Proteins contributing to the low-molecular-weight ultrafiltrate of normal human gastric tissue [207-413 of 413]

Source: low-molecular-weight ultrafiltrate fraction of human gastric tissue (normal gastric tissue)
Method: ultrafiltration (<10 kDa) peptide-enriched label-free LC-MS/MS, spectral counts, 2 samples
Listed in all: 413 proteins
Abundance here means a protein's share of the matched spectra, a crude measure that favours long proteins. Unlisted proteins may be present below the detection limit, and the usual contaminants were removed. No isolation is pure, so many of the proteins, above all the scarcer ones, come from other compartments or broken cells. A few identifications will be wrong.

RPS8 (Small ribosomal subunit protein eS8)	1200 ppm, known location: cytoplasm and membrane
LBR (Delta(14)-sterol reductase LBR)	1200 ppm, known location: nucleus and endoplasmic reticulum
EPB41L2 (Band 4.1-like protein 2)	1200 ppm, known location: cytoplasm and cytoskeleton
RPL34 (Large ribosomal subunit protein eL34)	1200 ppm, known location: cytoplasm and cytosol
SSBP1 (Single-stranded DNA-binding protein, mitochondrial)	1200 ppm, known location: mitochondrion
GATD3 (Glutamine amidotransferase-like class 1 domain-containing protein 3, mitochondrial)	1200 ppm, known location: mitochondrion
TKT (Transketolase)	1200 ppm
COX6C (Cytochrome c oxidase subunit 6C)	1200 ppm, known location: mitochondrion
CTSD (Cathepsin D)	1200 ppm, known location: lysosome and melanosome
DBN1 (Drebrin)	1200 ppm, known location: cytoplasm and cell projection
FKBP3 (Peptidyl-prolyl cis-trans isomerase FKBP3)	1200 ppm, known location: nucleus
RPL14 (Large ribosomal subunit protein eL14)	1200 ppm, known location: cytoplasm
H1-0 (Histone H1.0)	1200 ppm, known location: nucleus and chromosome
SPCS2 (Signal peptidase complex subunit 2)	1200 ppm, known location: endoplasmic reticulum
HBD (Hemoglobin subunit delta)	1200 ppm
YWHAH (14-3-3 protein eta)	1200 ppm
S100A9 (Protein S100-A9)	1200 ppm, known location: secreted and cytoplasm
COL6A1 (Collagen alpha-1(VI) chain)	1200 ppm, known location: secreted and extracellular space
WDR1 (WD repeat-containing protein 1)	1200 ppm, known location: cytoplasm and cytoskeleton
CALU (Calumenin)	1200 ppm, known location: endoplasmic reticulum and Golgi
DDT (D-dopachrome decarboxylase)	1200 ppm, known location: cytoplasm
PRDX2 (Peroxiredoxin-2)	1200 ppm, known location: cytoplasm
AIFM1 (Apoptosis-inducing factor 1, mitochondrial)	1200 ppm, known location: mitochondrion and cytoplasm
ACP1 (Low molecular weight phosphotyrosine protein phosphatase)	1200 ppm, known location: cytoplasm
CS (Citrate synthase, mitochondrial)	1200 ppm, seen in 1 of 2, known location: mitochondrion
LMNB1 (Lamin-B1)	1200 ppm, seen in 1 of 2, known location: nucleus
RPS16 (Small ribosomal subunit protein uS9)	1200 ppm, seen in 1 of 2, known location: cytoplasm and nucleus
RPS13 (Small ribosomal subunit protein uS15)	1200 ppm, seen in 1 of 2, known location: cytoplasm and nucleus
SPTBN1 (Spectrin beta chain, non-erythrocytic 1)	1200 ppm, seen in 1 of 2, known location: cytoplasm and cytoskeleton
HIBADH (3-hydroxyisobutyrate dehydrogenase, mitochondrial)	1200 ppm, seen in 1 of 2, known location: mitochondrion
LRPPRC (Leucine-rich PPR motif-containing protein, mitochondrial)	1200 ppm, seen in 1 of 2, known location: mitochondrion and nucleus
MYH11 (Myosin-11)	1200 ppm, seen in 1 of 2, known location: melanosome
LCN2 (Neutrophil gelatinase-associated lipocalin)	1200 ppm, seen in 1 of 2, known location: secreted and cytoplasmic granule lumen
CKAP4 (Cytoskeleton-associated protein 4)	1200 ppm, seen in 1 of 2, known location: endoplasmic reticulum and cell membrane
CLTC (Clathrin heavy chain 1)	1200 ppm, seen in 1 of 2, known location: cytoplasmic vesicle membrane and membrane
CAPNS1 (Calpain small subunit 1)	1200 ppm, seen in 1 of 2, known location: cytoplasm and cell membrane
ANXA4 (Annexin A4)	1200 ppm, seen in 1 of 2, known location: zymogen granule membrane
CMPK1 (UMP-CMP kinase)	1200 ppm, seen in 1 of 2, known location: nucleus and cytoplasm
ACADVL (Very long-chain specific acyl-CoA dehydrogenase, mitochondrial)	1200 ppm, seen in 1 of 2, known location: mitochondrion
PRDX5 (Peroxiredoxin-5, mitochondrial)	1200 ppm, seen in 1 of 2, known location: mitochondrion and cytoplasm
EEF1B2 (Elongation factor 1-beta)	1200 ppm, seen in 1 of 2
RPS9 (Small ribosomal subunit protein uS4)	1200 ppm, seen in 1 of 2, known location: cytoplasm and nucleus
RPS15A (Small ribosomal subunit protein uS8)	1200 ppm, seen in 1 of 2, known location: cytoplasm and nucleus
LRRC59 (Leucine-rich repeat-containing protein 59)	970 ppm, seen in 1 of 2, known location: microsome membrane and endoplasmic reticulum
HADH (Hydroxyacyl-coenzyme A dehydrogenase, mitochondrial)	970 ppm, seen in 1 of 2, known location: mitochondrion
ITGB4 (Integrin beta-4)	970 ppm, seen in 1 of 2, known location: cell membrane and cell junction
CTNNA1 (Catenin alpha-1)	970 ppm, seen in 1 of 2, known location: cytoplasm and cytoskeleton
STIP1 (Stress-induced-phosphoprotein 1)	970 ppm, seen in 1 of 2, known location: cytoplasm and nucleus
SEC22B (Vesicle-trafficking protein SEC22b)	970 ppm, seen in 1 of 2, known location: endoplasmic reticulum and Golgi
CKM (Creatine kinase M-type)	970 ppm, seen in 1 of 2, known location: cytoplasm
PARK7 (Parkinson disease protein 7)	970 ppm, seen in 1 of 2, known location: cell membrane and cytoplasm
HSPA9 (Stress-70 protein, mitochondrial)	970 ppm, seen in 1 of 2, known location: mitochondrion and nucleus
SNRNP70 (U1 small nuclear ribonucleoprotein 70 kDa)	970 ppm, seen in 1 of 2, known location: nucleus and nucleoplasm
EEF1G (Elongation factor 1-gamma)	970 ppm, seen in 1 of 2
PDCD6IP (Programmed cell death 6-interacting protein)	970 ppm, seen in 1 of 2, known location: cytoplasm and cytosol
CKMT2 (Creatine kinase S-type, mitochondrial)	970 ppm, seen in 1 of 2, known location: mitochondrion
RSU1 (Ras suppressor protein 1)	970 ppm, seen in 1 of 2
FIS1 (Mitochondrial fission 1 protein)	970 ppm, seen in 1 of 2, known location: mitochondrion and peroxisome
KARS1 (Lysine--tRNA ligase)	970 ppm, seen in 1 of 2, known location: cytoplasm and cytosol
VAPA (Vesicle-associated membrane protein-associated protein A)	970 ppm, seen in 1 of 2, known location: endoplasmic reticulum and cell membrane
AK1 (Adenylate kinase isoenzyme 1)	970 ppm, seen in 1 of 2, known location: cytoplasm
ALDH3A1 (Aldehyde dehydrogenase, dimeric NADP-preferring)	970 ppm, seen in 1 of 2, known location: cytoplasm
MYH9 (Myosin-9)	970 ppm, seen in 1 of 2, known location: cytoplasm and cytoskeleton
RPS19 (Small ribosomal subunit protein eS19)	780 ppm, seen in 1 of 2, known location: cytoplasm and nucleus
EHD2 (EH domain-containing protein 2)	780 ppm, seen in 1 of 2, known location: cell membrane and membrane
APOA1 (Apolipoprotein A-I)	780 ppm, seen in 1 of 2, known location: secreted
S100A11 (Protein S100-A11)	780 ppm, seen in 1 of 2, known location: cytoplasm and nucleus
RTRAF (RNA transcription, translation and transport factor protein)	780 ppm, seen in 1 of 2, known location: nucleus and cytoplasm
CISD2 (CDGSH iron-sulfur domain-containing protein 2)	780 ppm, seen in 1 of 2, known location: endoplasmic reticulum and mitochondrion
PSMC6 (26S proteasome regulatory subunit 10B)	780 ppm, seen in 1 of 2, known location: cytoplasm and nucleus
ARPC5 (Actin-related protein 2/3 complex subunit 5)	780 ppm, seen in 1 of 2, known location: cytoplasm and cytoskeleton
SORBS2 (Sorbin and SH3 domain-containing protein 2)	780 ppm, seen in 1 of 2, known location: cytoplasm and perinuclear region
SERPINC1 (Antithrombin-III)	780 ppm, seen in 1 of 2, known location: secreted and extracellular space
GSN (Gelsolin)	780 ppm, seen in 1 of 2, known location: cytoplasm and cytoskeleton
ETFA (Electron transfer flavoprotein subunit alpha, mitochondrial)	780 ppm, seen in 1 of 2, known location: mitochondrion
UCHL3 (Ubiquitin carboxyl-terminal hydrolase isozyme L3)	780 ppm, seen in 1 of 2, known location: cytoplasm
SDHB (Succinate dehydrogenase [ubiquinone] iron-sulfur subunit, mitochondrial)	780 ppm, seen in 1 of 2, known location: mitochondrion
RHOA (Transforming protein RhoA)	780 ppm, seen in 1 of 2, known location: cell membrane and cytoplasm
EHD1 (EH domain-containing protein 1)	780 ppm, seen in 1 of 2, known location: recycling endosome membrane and early endosome membrane
ACTN1 (Alpha-actinin-1)	780 ppm, seen in 1 of 2, known location: cytoplasm and cytoskeleton
RAD23B (UV excision repair protein RAD23 homolog B)	780 ppm, seen in 1 of 2, known location: nucleus and cytoplasm
NSF (Vesicle-fusing ATPase)	780 ppm, seen in 1 of 2, known location: cytoplasm
FKBP2 (Peptidyl-prolyl cis-trans isomerase FKBP2)	780 ppm, seen in 1 of 2, known location: endoplasmic reticulum
UBA1 (Ubiquitin-like modifier-activating enzyme 1)	780 ppm, seen in 1 of 2, known location: cytoplasm and mitochondrion
NME1 (Nucleoside diphosphate kinase A)	780 ppm, seen in 1 of 2, known location: cytoplasm and nucleus
AKR1A1 (Aldo-keto reductase family 1 member A1)	780 ppm, seen in 1 of 2, known location: cytoplasm and cytosol
PLS3 (Plastin-3)	780 ppm, seen in 1 of 2, known location: cytoplasm
LCP1 (Plastin-2)	780 ppm, seen in 1 of 2, known location: cytoplasm and cytoskeleton
A1BG (Alpha-1B-glycoprotein)	780 ppm, seen in 1 of 2, known location: secreted
LDHA (L-lactate dehydrogenase A chain)	780 ppm, seen in 1 of 2, known location: cytoplasm
AKR1B10 (Aldo-keto reductase family 1 member B10)	780 ppm, seen in 1 of 2, known location: lysosome and secreted
HGS (Hepatocyte growth factor-regulated tyrosine kinase substrate)	780 ppm, seen in 1 of 2, known location: cytoplasm and early endosome membrane
PTBP1 (Polypyrimidine tract-binding protein 1)	780 ppm, seen in 1 of 2, known location: nucleus
ACO2 (Aconitate hydratase, mitochondrial)	780 ppm, seen in 1 of 2, known location: mitochondrion
RPS3A (Small ribosomal subunit protein eS1)	780 ppm, seen in 1 of 2, known location: cytoplasm and nucleus
AZGP1 (Zinc-alpha-2-glycoprotein)	780 ppm, seen in 1 of 2, known location: secreted
ANXA3 (Annexin A3)	780 ppm, seen in 1 of 2
TPM1 (Tropomyosin alpha-1 chain)	780 ppm, seen in 1 of 2, known location: cytoplasm and cytoskeleton
AARS1 (Alanine--tRNA ligase, cytoplasmic)	780 ppm, seen in 1 of 2, known location: cytoplasm and nucleus
SCP2 (Sterol carrier protein 2)	780 ppm, seen in 1 of 2, known location: peroxisome and cytoplasm
OGDH (2-oxoglutarate dehydrogenase complex component E1)	780 ppm, seen in 1 of 2, known location: mitochondrion and nucleus
CLIC6 (Chloride intracellular channel protein 6)	780 ppm, seen in 1 of 2, known location: cytoplasm and cell membrane
ARPC3 (Actin-related protein 2/3 complex subunit 3)	780 ppm, seen in 1 of 2, known location: cytoplasm and cytoskeleton
FGB (Fibrinogen beta chain)	780 ppm, seen in 1 of 2, known location: secreted
ORM2 (Alpha-1-acid glycoprotein 2)	780 ppm, seen in 1 of 2, known location: secreted
SBDS (Ribosome maturation protein SBDS)	780 ppm, seen in 1 of 2, known location: cytoplasm and nucleus
CHP1 (Calcineurin B homologous protein 1)	780 ppm, seen in 1 of 2, known location: nucleus and cytoplasm
ARHGAP1 (Rho GTPase-activating protein 1)	780 ppm, seen in 1 of 2, known location: cytoplasm
SUCLG2 (Succinate--CoA ligase [GDP-forming] subunit beta, mitochondrial)	780 ppm, seen in 1 of 2, known location: mitochondrion
DNAJC3 (DnaJ homolog subfamily C member 3)	780 ppm, seen in 1 of 2, known location: endoplasmic reticulum
IMMT (MICOS complex subunit MIC60)	780 ppm, seen in 1 of 2, known location: mitochondrion
UBE2V1 (Ubiquitin-conjugating enzyme E2 variant 1)	780 ppm, seen in 1 of 2, known location: nucleus
DCTN2 (Dynactin subunit 2)	780 ppm, seen in 1 of 2, known location: cytoplasm and cytoskeleton
ST13P4 (Putative protein FAM10A4)	780 ppm, seen in 1 of 2, known location: cytoplasm
STX4 (Syntaxin-4)	580 ppm, seen in 1 of 2, known location: cell membrane and cell projection
PYCARD (Apoptosis-associated speck-like protein containing a CARD)	580 ppm, seen in 1 of 2, known location: cytoplasm and inflammasome
NDUFA12 (NADH dehydrogenase [ubiquinone] 1 alpha subcomplex subunit 12)	580 ppm, seen in 1 of 2, known location: mitochondrion
GFPT1 (Glutamine--fructose-6-phosphate aminotransferase [isomerizing] 1)	580 ppm, seen in 1 of 2
AP1B1 (AP-1 complex subunit beta-1)	580 ppm, seen in 1 of 2, known location: Golgi and cytoplasmic vesicle
ELOB (Elongin-B)	580 ppm, seen in 1 of 2, known location: nucleus
MESD (LRP chaperone MESD)	580 ppm, seen in 1 of 2, known location: endoplasmic reticulum
PPP1R7 (Protein phosphatase 1 regulatory subunit 7)	580 ppm, seen in 1 of 2, known location: nucleus
ERO1B (ERO1-like protein beta)	580 ppm, seen in 1 of 2, known location: endoplasmic reticulum
DDX21 (Nucleolar RNA helicase 2)	580 ppm, seen in 1 of 2, known location: nucleus and nucleolus
PACSIN2 (Protein kinase C and casein kinase substrate in neurons protein 2)	580 ppm, seen in 1 of 2, known location: cytoplasm and cytoskeleton
FGD4 (FYVE, RhoGEF and PH domain-containing protein 4)	580 ppm, seen in 1 of 2, known location: cytoplasm and cytoskeleton
EIF3C (Eukaryotic translation initiation factor 3 subunit C)	580 ppm, seen in 1 of 2, known location: cytoplasm
ERP44 (Endoplasmic reticulum resident protein 44)	580 ppm, seen in 1 of 2, known location: endoplasmic reticulum
AGR3 (Anterior gradient protein 3)	580 ppm, seen in 1 of 2, known location: endoplasmic reticulum
POSTN (Periostin)	580 ppm, seen in 1 of 2, known location: Golgi and secreted
NSFL1C (NSFL1 cofactor p47)	580 ppm, seen in 1 of 2, known location: nucleus and Golgi
HNRNPF (Heterogeneous nuclear ribonucleoprotein F)	580 ppm, seen in 1 of 2, known location: nucleus and nucleoplasm
GGA3 (ADP-ribosylation factor-binding protein GGA3)	580 ppm, seen in 1 of 2, known location: Golgi and endosome membrane
PNPO (Pyridoxine-5'-phosphate oxidase)	580 ppm, seen in 1 of 2
GLOD4 (Glyoxalase domain-containing protein 4)	580 ppm, seen in 1 of 2, known location: mitochondrion
RMDN1 (Regulator of microtubule dynamics protein 1)	580 ppm, seen in 1 of 2, known location: cytoplasm and cytoskeleton
TST (Thiosulfate sulfurtransferase)	580 ppm, seen in 1 of 2, known location: mitochondrion
PSME1 (Proteasome activator complex subunit 1)	580 ppm, seen in 1 of 2
UBE2N (Ubiquitin-conjugating enzyme E2 N)	580 ppm, seen in 1 of 2, known location: nucleus and cytoplasm
USP14 (Ubiquitin carboxyl-terminal hydrolase 14)	580 ppm, seen in 1 of 2, known location: cytoplasm and cell membrane
ARHGDIB (Rho GDP-dissociation inhibitor 2)	580 ppm, seen in 1 of 2, known location: cytoplasm and cytosol
RPL28 (Large ribosomal subunit protein eL28)	580 ppm, seen in 1 of 2, known location: cytoplasm
BSG (Basigin)	580 ppm, seen in 1 of 2, known location: melanosome and cell membrane
ALDH4A1 (Delta-1-pyrroline-5-carboxylate dehydrogenase, mitochondrial)	580 ppm, seen in 1 of 2, known location: mitochondrion
NUCB2 (Nucleobindin-2)	580 ppm, seen in 1 of 2, known location: Golgi and membrane
RPL35A (Large ribosomal subunit protein eL33)	580 ppm, seen in 1 of 2, known location: cytoplasm
CKMT1A (Creatine kinase U-type, mitochondrial)	580 ppm, seen in 1 of 2, known location: mitochondrion
ARF1 (ADP-ribosylation factor 1)	580 ppm, seen in 1 of 2, known location: Golgi and synapse
NPM1 (Nucleophosmin)	580 ppm, seen in 1 of 2, known location: nucleus and nucleolus
GTF2I (General transcription factor II-I)	580 ppm, seen in 1 of 2, known location: cytoplasm and nucleus
HSP90AB1 (Heat shock protein HSP 90-beta)	580 ppm, seen in 1 of 2, known location: cytoplasm and melanosome
EPX (Eosinophil peroxidase)	580 ppm, seen in 1 of 2, known location: cytoplasmic granule
SPTAN1 (Spectrin alpha chain, non-erythrocytic 1)	580 ppm, seen in 1 of 2, known location: cytoplasm and cytoskeleton
BOLA2 (BolA-like protein 2)	580 ppm, seen in 1 of 2, known location: cytoplasm and nucleus
CANX (Calnexin)	580 ppm, seen in 1 of 2, known location: endoplasmic reticulum and mitochondrion
ILF3 (Interleukin enhancer-binding factor 3)	580 ppm, seen in 1 of 2, known location: nucleus and nucleolus
HADHB (Trifunctional enzyme subunit beta, mitochondrial)	580 ppm, seen in 1 of 2, known location: mitochondrion and endoplasmic reticulum
CCT4 (T-complex protein 1 subunit delta)	580 ppm, seen in 1 of 2, known location: cytoplasm and melanosome
PSMC2 (26S proteasome regulatory subunit 7)	580 ppm, seen in 1 of 2, known location: cytoplasm
PRDX6 (Peroxiredoxin-6)	580 ppm, seen in 1 of 2, known location: cytoplasm and lysosome
PSMA1 (Proteasome subunit alpha type-1)	580 ppm, seen in 1 of 2, known location: cytoplasm and nucleus
MYL12A (Myosin regulatory light chain 12A)	580 ppm, seen in 1 of 2
RPL7 (Large ribosomal subunit protein uL30)	580 ppm, seen in 1 of 2, known location: cytoplasm
TPM2 (Tropomyosin beta chain)	580 ppm, seen in 1 of 2, known location: cytoplasm and cytoskeleton
UBE2I (SUMO-conjugating enzyme UBC9)	580 ppm, seen in 1 of 2, known location: nucleus and cytoplasm
TPPP3 (Tubulin polymerization-promoting protein family member 3)	580 ppm, seen in 1 of 2, known location: cytoplasm and cytoskeleton
MYLK (Myosin light chain kinase, smooth muscle)	580 ppm, seen in 1 of 2, known location: cytoplasm and cell projection
SARNP (SAP domain-containing ribonucleoprotein)	580 ppm, seen in 1 of 2, known location: nucleus
EIF5A (Eukaryotic translation initiation factor 5A-1)	580 ppm, seen in 1 of 2, known location: cytoplasm and nucleus
RPL6 (Large ribosomal subunit protein eL6)	580 ppm, seen in 1 of 2, known location: cytoplasm and cytosol
HNRNPC (Heterogeneous nuclear ribonucleoproteins C1/C2)	580 ppm, seen in 1 of 2, known location: nucleus
TMOD3 (Tropomodulin-3)	580 ppm, seen in 1 of 2, known location: cytoplasm and cytoskeleton
HYOU1 (Hypoxia up-regulated protein 1)	580 ppm, seen in 1 of 2, known location: endoplasmic reticulum
ATAD3A (ATPase family AAA domain-containing protein 3A)	580 ppm, seen in 1 of 2, known location: mitochondrion
RAB11B (Ras-related protein Rab-11B)	580 ppm, seen in 1 of 2, known location: recycling endosome membrane and cytoplasmic vesicle
RAB14 (Ras-related protein Rab-14)	580 ppm, seen in 1 of 2, known location: recycling endosome and early endosome membrane
LMNB2 (Lamin-B2)	580 ppm, seen in 1 of 2, known location: nucleus
IQGAP2 (Ras GTPase-activating-like protein IQGAP2)	580 ppm, seen in 1 of 2
MYO1C (Unconventional myosin-Ic)	580 ppm, seen in 1 of 2, known location: cytoplasm and nucleus
RNASET2 (Ribonuclease T2)	580 ppm, seen in 1 of 2, known location: secreted and lysosome
ALDH1A1 (Aldehyde dehydrogenase 1A1)	580 ppm, seen in 1 of 2, known location: cytoplasm and cytosol
RPL32 (Large ribosomal subunit protein eL32)	580 ppm, seen in 1 of 2, known location: cytoplasm
RPS24 (Small ribosomal subunit protein eS24)	580 ppm, seen in 1 of 2, known location: cytoplasm and nucleus
RPL23 (Large ribosomal subunit protein uL14)	580 ppm, seen in 1 of 2, known location: cytoplasm
ALDH18A1 (Delta-1-pyrroline-5-carboxylate synthase)	580 ppm, seen in 1 of 2, known location: mitochondrion
COPA (Coatomer subunit alpha)	580 ppm, seen in 1 of 2, known location: cytoplasm and Golgi
NDUFA8 (NADH dehydrogenase [ubiquinone] 1 alpha subcomplex subunit 8)	580 ppm, seen in 1 of 2, known location: mitochondrion
LUM (Lumican)	580 ppm, seen in 1 of 2, known location: secreted and extracellular space
HDGF (Hepatoma-derived growth factor)	580 ppm, seen in 1 of 2, known location: nucleus and cytoplasm
QARS1 (Glutamine--tRNA ligase)	580 ppm, seen in 1 of 2, known location: cytoplasm and cytosol
FEN1 (Flap endonuclease 1)	580 ppm, seen in 1 of 2, known location: nucleus and nucleolus
LONP1 (Lon protease homolog, mitochondrial)	580 ppm, seen in 1 of 2, known location: mitochondrion
GSTT1 (Glutathione S-transferase theta-1)	580 ppm, seen in 1 of 2, known location: cytoplasm
GSTM2 (Glutathione S-transferase Mu 2)	580 ppm, seen in 1 of 2, known location: cytoplasm
TCEA1 (Transcription elongation factor A protein 1)	580 ppm, seen in 1 of 2, known location: nucleus
GOT1 (Aspartate aminotransferase, cytoplasmic)	580 ppm, seen in 1 of 2, known location: cytoplasm
CBR1 (Carbonyl reductase [NADPH] 1)	580 ppm, seen in 1 of 2, known location: cytoplasm
DBT (Lipoamide acyltransferase component of branched-chain alpha-keto acid dehydrogenase complex, mitochondrial)	580 ppm, seen in 1 of 2, known location: mitochondrion
P0DOX7 (Immunoglobulin kappa light chain)	580 ppm, seen in 1 of 2, known location: secreted and cell membrane
CLTA (Clathrin light chain A)	580 ppm, seen in 1 of 2, known location: cytoplasmic vesicle membrane and membrane
GSTA1 (Glutathione S-transferase A1)	580 ppm, seen in 1 of 2, known location: cytoplasm
DCN (Decorin)	580 ppm, seen in 1 of 2, known location: secreted and extracellular space
SERPIND1 (Heparin cofactor 2)	580 ppm, seen in 1 of 2
SLC4A1 (Band 3 anion transport protein)	580 ppm, seen in 1 of 2, known location: cell membrane and basolateral cell membrane
SERPINA3 (Alpha-1-antichymotrypsin)	580 ppm, seen in 1 of 2, known location: secreted
MT-CO2 (Cytochrome c oxidase subunit 2)	580 ppm, seen in 1 of 2, known location: mitochondrion
TES (Testin)	580 ppm, seen in 1 of 2, known location: cytoplasm and cell junction